SLC12A4, Solute carrier family 12 member 4 in Homo sapiens (entries 1 to 280 of 561)

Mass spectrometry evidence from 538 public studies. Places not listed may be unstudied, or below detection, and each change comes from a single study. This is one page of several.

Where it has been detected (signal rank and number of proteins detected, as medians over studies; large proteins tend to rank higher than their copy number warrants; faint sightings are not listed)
  cervical squamous cell carcinoma cells — no. 580 of 6300 (1 study)
  valve interstitial cells — no. 640 of 7600 (1 study)
  MRC-5 cells (Homo sapiens with Simian adenovirus Y25 with Severe acute respiratory syndrome coronavirus 2) — no. 670 of 5900 (1 study)
  MRC-5 cells — no. 760 of 5900 (1 study)
  hepatic stellate cells — no. 880 of 6400 (1 study)
  N/TERT-1 keratinocytes — no. 980 of 6900 (1 study)
  OMM2.3 cells — no. 720 of 3300 (1 study)
  mesangial cells — no. 1100 of 6800 (1 study)
  proximal tubular epithelial cells — no. 1100 of 6400 (1 study)
  lung microvascular endothelial cells — no. 980 of 4600 (1 study)
  kidney tubular epithelial cells — no. 1400 of 9200 (1 study)
  tumor pericytes — no. 1100 of 5600 (1 study)
  temporal artery — no. 990 of 4200 (1 study)
  astrocytes (Homo sapiens with Human immunodeficiency virus 1 with Severe acute respiratory syndrome coronavirus 2) — no. 1100 of 5600 (1 study)
  astrocytes (Homo sapiens with Severe acute respiratory syndrome coronavirus 2) — no. 1200 of 5600 (1 study)
  meibomian gland carcinoma cells — no. 1000 of 3800 (1 study)
  limbal epithelial stem cells — no. 1100 of 4100 (1 study)
  RCC4 cells — no. 1500 of 6300 (1 study)
  liver spheroids — no. 1400 of 5900 (1 study)
  HFF-1 cells (Homo sapiens with Human betaherpesvirus 5) — no. 1300 of 5100 (1 study)
  osteoblasts — no. 1600 of 7100 (1 study)
  AGS cells — no. 1500 of 5300 (3 studies, 1500 to 2300)
  coronary artery smooth muscle cells — no. 1200 of 3600 (2 studies, 1100 to 1300)
  IMR-90 cells — no. 1800 of 7500 (1 study)
  WI-38 cells — no. 1000 of 2500 (1 study)
  articular chondrocytes — no. 1800 of 7200 (1 study)
  iPSC-derived astrocytes (Homo sapiens with JC polyomavirus) — no. 1800 of 7600 (1 study)
  BT-549 cells — no. 1800 of 7200 (2 studies, 1400 to 2300)
  anterior lens capsule — no. 1600 of 5500 (1 study)
  mesenchymal stem cells — no. 1500 of 4800 (4 studies, 1500 to 2600)
  SiHa cells (Homo sapiens with Human papillomavirus type 16) — no. 1400 of 3900 (1 study)
  placenta barrier model — no. 1800 of 7000 (1 study)
  BT-20 cells — no. 2000 of 8100 (1 study)
  Ishikawa cells — no. 1800 of 6800 (1 study)
  occipital artery — no. 1400 of 4200 (1 study)
  HSMM-C3 cells — no. 1400 of 4100 (1 study)
  CaOV3 cells — no. 1600 of 5000 (1 study)
  fibroblasts — no. 1900 of 6800 (5 studies, 1700 to 2400)
  foreskin fibroblasts — no. 1600 of 4900 (2 studies, 1400 to 1800)
  iPSC-derived retinal pigment epithelium — no. 2000 of 7600 (1 study)
  T24 cells — no. 2000 of 7700 (2 studies, 1600 to 2500)
  Tig120 fibroblasts — no. 1400 of 3500 (1 study)
  cultured breast cell line — no. 1900 of 6900 (1 study)
  ARPE-19 cells — no. 1900 of 6600 (2 studies, 1500 to 2300)
  frontal cortex — no. 1700 of 5300 (2 studies, 1500 to 1900)
  fibroblasts (Homo sapiens with Human betaherpesvirus 5) — no. 2000 of 6900 (1 study)
  LM2 cells — no. 2000 of 7400 (1 study)
  cardiac organoids — no. 1700 of 5200 (2 studies, 860 to 2600)
  LGG275 astrocytoma cells — no. 1700 of 5300 (1 study)
  placental villi — no. 1400 of 3200 (1 study)
  lentoid bodies — no. 2200 of 8700 (1 study)
  HLE-B3 cells — no. 1600 of 4600 (1 study)
  dermal fibroblasts — no. 1800 of 5300 (10 studies, middle half 1600 to 2200)
  iPSC-derived cardioids — no. 1600 of 4600 (1 study)
  TIG-3 cells — no. 2000 of 6700 (1 study)
  UPMD2 cells — no. 1400 of 3200 (1 study)
  bone marrow mesenchymal stromal cells — no. 1700 of 4800 (2 studies, 1500 to 1900)
  astrocytes — no. 1700 of 4800 (2 studies, 1000 to 2400)
  craniopharyngioma — no. 1500 of 3600 (1 study)
  thoracic aorta — no. 2100 of 6800 (1 study)
  hTERT RPE-1 cells — no. 2100 of 7100 (3 studies, 1800 to 2600)
  cardiac fibroblasts — no. 1400 of 3200 (2 studies)
  bladder cancer cell lines — no. 1800 of 4900 (1 study)
  placental villi (Homo sapiens with Zika virus) — no. 1400 of 3200 (1 study)
  NCI-H1568 cells — no. 2100 of 7200 (1 study)
  iPSC-derived cardiomyocytes — no. 2000 of 6000 (5 studies, 1600 to 4200)
  A-498 cells — no. 2200 of 7400 (1 study)
  ReN-derived astrocytes — no. 1200 of 2300 (1 study)
  BJ-5ta cells — no. 2100 of 6400 (1 study)
  pheochromocytoma cells — no. 1600 of 3600 (1 study)
  cultured adipocytes — no. 2000 of 6000 (1 study)
  U-87 MG cells — no. 2300 of 7900 (2 studies, 2100 to 2500)
  A673 cells — no. 2100 of 6300 (1 study)
  synovial fibroblasts — no. 2000 of 6000 (1 study)
  skin fibroblasts — no. 1700 of 4300 (6 studies, 840 to 2600)
  cholangiocytes — no. 2300 of 7500 (1 study)
  glioma stem cells — no. 2200 of 7000 (3 studies, 1300 to 4500)
  hepatocyte-like cells — no. 1500 of 3300 (1 study)
  cancer-associated fibroblasts — no. 2200 of 6700 (2 studies, 2100 to 2300)
  D283 Med cells — no. 2600 of 9600 (1 study)
  3D bone model — no. 1600 of 3300 (1 study)
  head and neck squamous cell carcinoma tumor — no. 2600 of 9200 (1 study)
  fibroblasts (Homo sapiens with Murine respirovirus) — no. 2300 of 7300 (1 study)
  DKFZ-BT66 cells — no. 2100 of 5700 (1 study)
  differentiated neural progenitor cells — no. 2100 of 5900 (1 study)
  OV231 cells — no. 2400 of 7200 (1 study)
  retinal pigment epithelium — no. 2400 of 7100 (1 study)
  monocyte-derived macrophages — no. 2200 of 6300 (2 studies, 900 to 3600)
  CD4+ T cells — no. 2500 of 7700 (1 study)
  MCF10A cells — no. 2400 of 7200 (5 studies, 2000 to 3800)
  Hs 578T cells — no. 2200 of 5800 (1 study)
  A549-hACE2 cells (Homo sapiens with Severe acute respiratory syndrome coronavirus 2) — no. 2300 of 6700 (1 study)
  synovial membrane — no. 2400 of 7000 (1 study)
  A549-hACE2 cells — no. 2300 of 6700 (1 study)
  U251 cells — no. 2100 of 5400 (3 studies, 1500 to 3400)
  skeletal muscle myotubes — no. 1700 of 3400 (2 studies, 1400 to 2000)
  MIA PaCa-2 cells — no. 2400 of 6900 (4 studies, 1800 to 4000)
  HBLAK cells — no. 1400 of 2400 (1 study)
  glioblastoma stem cells — no. 1600 of 2900 (2 studies, 1300 to 1800)
  SaOS-2 cells — no. 2200 of 5400 (2 studies, 2000 to 2300)
  keratinocytes — no. 2000 of 4400 (2 studies, 1800 to 2100)
  HFF-1 cells — no. 2000 of 4700 (4 studies, 1500 to 2600)
  NCI-H929 cells — no. 2700 of 8500 (1 study)
  induced hepatocytes — no. 2300 of 5900 (1 study)
  skin — no. 2100 of 5000 (2 studies, 1400 to 2800)
  iPSC-derived endothelial cells — no. 2500 of 6700 (1 study)
  bone marrow mesenchymal progenitor cells — no. 1800 of 3500 (1 study)
  NCI-H292 cells — no. 2400 of 6000 (1 study)
  adrenal gland — no. 2600 of 6900 (2 studies, 2100 to 3000)
  HFF-1 cells (Homo sapiens with Monkeypox virus) — no. 1700 of 3000 (1 study)
  soleus muscle — no. 2400 of 5800 (1 study)
  HFFF-TERT fibroblasts (Homo sapiens with Human betaherpesvirus 5) — no. 2600 of 7000 (2 studies, 1600 to 3600)
  HepG2 cells — no. 2600 of 7200 (15 studies, middle half 2200 to 3000)
  bronchial epithelial cells (Homo sapiens with Severe acute respiratory syndrome coronavirus 2) — no. 2300 of 5400 (1 study)
  cerebellum — no. 2000 of 3900 (1 study)
  aortic smooth muscle cells — no. 2300 of 5300 (1 study)
  DKFZ-BT40 cells — no. 2400 of 5600 (1 study)
  iPSC-derived astrocytes — no. 2600 of 6800 (4 studies, 1800 to 3000)
  PNT1A cells — no. 2300 of 5300 (1 study)
  Hs 766T cells — no. 1700 of 2700 (1 study)
  Huh7 cells (Homo sapiens with SARS coronavirus) — no. 2600 of 6500 (1 study)
  cardiac microtissue — no. 1900 of 3300 (1 study)
  myoblasts (Homo sapiens with Zika virus) — no. 1900 of 3300 (1 study)
  iPSC-derived myoblasts — no. 2500 of 5700 (1 study)
  adipose-derived stem cells — no. 1800 of 3100 (1 study)
  KGN cells — no. 2200 of 4600 (2 studies, 2100 to 2400)
  myoblasts — no. 1900 of 3400 (1 study)
  blood outgrowth endothelial cells — no. 3000 of 8300 (1 study)
  OVCAR-8 cells — no. 2600 of 6000 (1 study)
  aortic valve — no. 2100 of 3800 (1 study)
  BJ fibroblasts — no. 1700 of 2500 (1 study)
  bone marrow mesenchymal stem cells — no. 2500 of 5500 (2 studies, 2300 to 2700)
  trophoblast stem cells — no. 2400 of 5200 (2 studies, 1800 to 3000)
  Ewing sarcoma cells — no. 2900 of 7300 (1 study)
  skeletal muscle fibers — no. 1900 of 3200 (1 study)
  bronchial epithelial cells — no. 2500 of 5500 (1 study)
  carotid atherosclerotic plaque — no. 2300 of 4400 (1 study)
  HFFF2 cells — no. 2800 of 6700 (1 study)
  SGBS preadipocytes — no. 1700 of 2600 (1 study)
  granulosa cells — no. 2500 of 5200 (2 studies, 2400 to 2500)
  endothelial cells — no. 2300 of 4300 (1 study)
  bronchial epithelial cells (Homo sapiens with Severe acute respiratory syndrome-related coronavirus) — no. 2600 of 5400 (1 study)
  HMC3 cells — no. 3100 of 8100 (2 studies, 2200 to 4100)
  brain microvascular endothelial cells — no. 2500 of 5100 (4 studies, 2100 to 2800)
  MDA-MB-231 cells — no. 2800 of 6300 (14 studies, middle half 2200 to 3600)
  Huh7 cells — no. 3000 of 7500 (8 studies, middle half 2800 to 3500)
  midbrain organoids — no. 2800 of 6300 (1 study)
  liver sinusoidal endothelial cells — no. 2900 of 6800 (1 study)
  Huh7 cells (Homo sapiens with MERS coronavirus) — no. 2900 of 6900 (1 study)
  dental pulp stem cells — no. 2300 of 4400 (1 study)
  occipital cortex — no. 2200 of 3800 (1 study)
  olfactory neuroepithelial cells — no. 1900 of 2900 (1 study)
  VL-17A cells — no. 2800 of 6100 (1 study)
  SUM159PT cells — no. 2800 of 6000 (4 studies, 1800 to 3400)
  A549 cells (Homo sapiens with Simian adenovirus Y25 with Severe acute respiratory syndrome coronavirus 2) — no. 2800 of 6400 (1 study)
  pericytes — no. 2900 of 6500 (1 study)
  GAMG cells — no. 3000 of 7000 (2 studies, 2700 to 3300)
  SK-MEL-147 cells — no. 3200 of 8000 (1 study)
  WM239A cells — no. 3000 of 7200 (1 study)
  muscle-tendon tissue — no. 2000 of 3000 (1 study)
  heart left ventricle — no. 3000 of 6800 (2 studies, 2700 to 3200)
  SNU-387 cells — no. 2900 of 6300 (2 studies, 1600 to 4100)
  trophectoderm stem cells — no. 2000 of 3000 (1 study)
  SW480 cells — no. 3200 of 7900 (5 studies, 2900 to 3900)
  IGROV1 cells — no. 2600 of 5200 (1 study)
  adipocytes — no. 2200 of 3700 (2 studies, 1900 to 2600)
  MDA-MB-231-LM2 cells — no. 2700 of 5600 (1 study)
  melanoma — no. 3200 of 7400 (2 studies, 2100 to 4200)
  1BR3-hTERT cells — no. 3200 of 7400 (1 study)
  liver endothelial cells — no. 3400 of 8400 (1 study)
  JHOC-5 cells — no. 3100 of 6900 (2 studies, 2900 to 3300)
  LM3 cells — no. 2700 of 5300 (1 study)
  germinal vesicle oocytes — no. 2900 of 6000 (1 study)
  pancreatic stellate cells — no. 2400 of 4200 (1 study)
  U2OS cells — no. 3100 of 6700 (11 studies, middle half 2500 to 3700)
  PC-3 cells — no. 3100 of 6900 (5 studies, 1300 to 3700)
  embryoid bodies — no. 3200 of 7200 (1 study)
  T47D cells — no. 2900 of 5900 (3 studies, 2300 to 3700)
  Caco-2 cells (Homo sapiens with Severe acute respiratory syndrome coronavirus 2) — no. 3000 of 6300 (2 studies, 2200 to 3900)
  MEL202 R625G-DEG cells — no. 3400 of 7900 (1 study)
  bile duct — no. 2600 of 4600 (1 study)
  H4 cells — no. 2800 of 5100 (1 study)
  SK-OV-3 cells — no. 2700 of 4900 (1 study)
  HT-1080 cells — no. 3600 of 8500 (2 studies, 3000 to 4100)
  KURAMOCHI cells — no. 2800 of 5100 (1 study)
  pleura — no. 2900 of 5500 (1 study)
  LS1034 cells — no. 3500 of 7900 (1 study)
  glioblastoma cells — no. 3300 of 7200 (3 studies, 1900 to 4100)
  BT40 cells — no. 2700 of 4600 (1 study)
  neuroepithelial stem cells — no. 2200 of 3200 (1 study)
  pancreatic tumor — no. 3400 of 7600 (1 study)
  CD8+ CAR-T cells — no. 3100 of 6400 (1 study)
  H1299 cells — no. 3400 of 7500 (2 studies)
  dermal lymphatic endothelial cells — no. 2700 of 4600 (1 study)
  AC16 cells — no. 3200 of 6500 (2 studies, 3100 to 3200)
  giant cell tumor of bone cells — no. 3400 of 7000 (1 study)
  myotubes — no. 2800 of 4800 (1 study)
  bone marrow plasma cells — no. 3100 of 5900 (1 study)
  PEO1 cells — no. 3200 of 6300 (1 study)
  pericytes (Homo sapiens with Human immunodeficiency virus 1 with Severe acute respiratory syndrome coronavirus 2) — no. 3200 of 6500 (1 study)
  K029A cells — no. 3200 of 6300 (1 study)
  induced pluripotent stem cells — no. 3600 of 7800 (5 studies, 650 to 4900)
  HUVEC-CS cells — no. 3100 of 5900 (1 study)
  aortic endothelial cells — no. 3200 of 6100 (2 studies, 2200 to 4200)
  cultured cancer cells — no. 3700 of 8300 (1 study)
  exocrine pancreas — no. 3100 of 5800 (2 studies, 2600 to 3600)
  A2780 cells — no. 3300 of 6300 (2 studies, 2500 to 4000)
  kidney tubules — no. 2900 of 5000 (1 study)
  SK-MEL-28 cells — no. 4300 of 11000 (1 study)
  pericytes (Homo sapiens with Severe acute respiratory syndrome coronavirus 2) — no. 3300 of 6500 (1 study)
  parietal cortex — no. 2500 of 3700 (1 study)
  AC16 cells (Homo sapiens with Severe acute respiratory syndrome coronavirus 2) — no. 2700 of 4400 (1 study)
  gastric cancer cell lines — no. 3600 of 7500 (1 study)
  HUVEC — no. 3300 of 6500 (5 studies, 1500 to 4300)
  HBEC3-KT cells — no. 2800 of 4600 (1 study)
  trophectoderm-like cells — no. 3900 of 8600 (1 study)
  endothelial colony forming cells — no. 3800 of 8300 (1 study)
  TT cells — no. 3700 of 8100 (1 study)
  MDA-MB-468 cells — no. 3800 of 8200 (2 studies, 3100 to 4400)
  subcutaneous adipose tissue — no. 2900 of 4800 (2 studies, 2600 to 3200)
  HFF cells infected with parasites (Toxoplasma gondii with Homo sapiens) — no. 2600 of 4000 (1 study)
  liver — no. 3100 of 5400 (6 studies, 1300 to 5100)
  cardiac endothelial cells — no. 3900 of 8400 (1 study)
  ovarian clear cell carcinoma cells — no. 3300 of 6100 (1 study)
  diffuse intrinsic pontine glioma cells — no. 2700 of 4100 (1 study)
  left ventricle — no. 3300 of 6200 (3 studies, 2600 to 3500)
  NCI-H660 cells — no. 4100 of 9500 (1 study)
  OKF6/TERT1 cells — no. 2700 of 4100 (1 study)
  GSC456 glioblastoma stem cells — no. 3500 of 7000 (1 study)
  dermal microvascular endothelial cells — no. 3500 of 6700 (2 studies, 3300 to 3600)
  osteosarcoma cells — no. 3600 of 7100 (1 study)
  HaCaT cells — no. 4000 of 9000 (2 studies, 3800 to 4200)
  N/TERT keratinocytes — no. 3000 of 4700 (1 study)
  iPSC-derived macrophages — no. 4100 of 9100 (1 study)
  A549 cells — no. 3800 of 7500 (13 studies, middle half 3500 to 4300)
  HAP1 cells — no. 3800 of 7800 (2 studies, 2700 to 5000)
  umbilical vein endothelial cells — no. 3300 of 5900 (3 studies, 2800 to 3800)
  KM12 cells — no. 3600 of 6700 (1 study)
  Panc-1 cells — no. 3700 of 7200 (4 studies, 1800 to 3900)
  AMO-1 cells — no. 3200 of 5300 (1 study)
  breast tumor — no. 3600 of 6700 (1 study)
  left atrium — no. 3200 of 5300 (1 study)
  SK-N-SH cells (Homo sapiens with Severe acute respiratory syndrome coronavirus 2) — no. 3000 of 4600 (1 study)
  RKO cells — no. 3700 of 7100 (4 studies, 3200 to 4700)
  HFFF2 cells (Homo sapiens with Human betaherpesvirus 5) — no. 3700 of 6800 (1 study)
  HEK293A cells — no. 2900 of 4400 (1 study)
  OVCAR-3 cells — no. 4100 of 8700 (2 studies, 3700 to 4500)
  RC-K8 cells — no. 4000 of 7800 (1 study)
  KCNR cells — no. 4200 of 8700 (1 study)
  1321N1 cells — no. 4700 of 11000 (1 study)
  lung endothelial cells — no. 4200 of 8500 (1 study)
  HEK293 cells — no. 3800 of 7200 (17 studies, middle half 3500 to 4600)
  SW620 cells — no. 3900 of 7200 (2 studies, 3600 to 4100)
  OCI-Ly1 cells — no. 4100 of 7900 (1 study)
  kidney — no. 3100 of 4500 (1 study)
  brain — no. 3300 of 5100 (3 studies, 1100 to 4100)
  heart — no. 3000 of 4300 (2 studies, 2900 to 3100)
  neural stem cells — no. 4200 of 8400 (2 studies, 3800 to 4700)
  myocardium — no. 3600 of 6000 (1 study)
  patient-derived tumoroids — no. 3800 of 6600 (1 study)
  pancreatic islets — no. 3500 of 5800 (2 studies, 2500 to 4500)
  prostate cancer organoids — no. 3900 of 7100 (1 study)
  A549 cells (Homo sapiens with Influenza A virus) — no. 4400 of 8800 (2 studies, 2400 to 6300)
  brain endothelial cells — no. 4300 of 8500 (1 study)
  A549 cells (Homo sapiens with Severe acute respiratory syndrome coronavirus 2) — no. 3100 of 4500 (1 study)
  BLM cells — no. 4100 of 7700 (1 study)
  urothelial cells (Homo sapiens with BK polyomavirus) — no. 4100 of 7500 (1 study)
  urothelial cells — no. 4100 of 7500 (1 study)
  HFFF-TERT fibroblasts (Homo sapiens with human cytomegalovirus) — no. 4000 of 7300 (1 study)
  cancer cell lines — no. 3900 of 6900 (2 studies, 3800 to 4000)
  Caco-2 cells — no. 3900 of 6800 (3 studies, 2200 to 3900)
  NIH:OVCAR-3 cells — no. 3300 of 4900 (1 study)
  kidney endothelial cells — no. 4300 of 8500 (1 study)
  OVSAHO cells — no. 3300 of 5000 (1 study)
  coronary artery endothelial cells — no. 3300 of 4800 (1 study)
  metastatic pancreatic ductal adenocarcinoma tumor — no. 4000 of 7000 (1 study)
  right atrium — no. 3500 of 5300 (1 study)
  embryonic stem cells — no. 4600 of 9000 (3 studies, 3800 to 5800)
  HT-29 cells — no. 4600 of 9100 (3 studies, 4500 to 4700)
  Huh7 cells (Homo sapiens with Severe acute respiratory syndrome coronavirus 2) — no. 4200 of 7600 (1 study)